# Rpi – Ribose-5-phosphate isomerase in Drosophila melanogaster [Q8MLS2]

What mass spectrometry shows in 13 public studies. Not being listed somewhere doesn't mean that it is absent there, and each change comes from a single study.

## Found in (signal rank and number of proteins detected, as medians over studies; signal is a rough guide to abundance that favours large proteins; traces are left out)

- testis | #930 of 5700 (1 study)
- embryo | #560 of 1600 (1 study)
- prepupa | #1300 of 6900 (1 study)
- larva | #1200 of 5100 (2 studies, 780 to 1600)
- midgut | #820 of 1900 (2 studies, 740 to 900)
- head | #1400 of 5300 (3 studies, 940 to 2200)
- S2R+ cells | #1400 of 4200 (1 study)
- flight muscle | #1500 of 2200 (1 study)

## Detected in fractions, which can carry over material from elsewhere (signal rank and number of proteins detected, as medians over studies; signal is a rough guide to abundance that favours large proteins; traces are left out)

- L2-4 cells, cytoplasm | #570 of 3300 (1 study)
- L2-4 cells, membranes | #1100 of 3900 (1 study)

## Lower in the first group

- POLγ exonuclease-deficient mtDNA mutator vs tamas wild-type control, in fat body of third instar Drosophila melanogaster larvae: 2.3x (n=4)
- P. entomophila infection (16 h) vs uninfected, in dissected guts of adult female Drosophila melanogaster: 2.1x (n=5)